Title: Glycine max LOC100500046 60S ribosomal protein L21 [C6SZS1]

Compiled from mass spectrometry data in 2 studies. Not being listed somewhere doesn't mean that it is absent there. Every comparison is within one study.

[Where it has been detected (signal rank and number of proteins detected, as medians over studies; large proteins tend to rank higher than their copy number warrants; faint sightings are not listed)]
• tofu  #200 of 1300 (1 study)
• miso (microbial community with Glycine max)  #220 of 1200 (1 study)
• leaf  #870 of 1900 (1 study)
• tempeh (microbial community with Glycine max)  #690 of 1100 (1 study)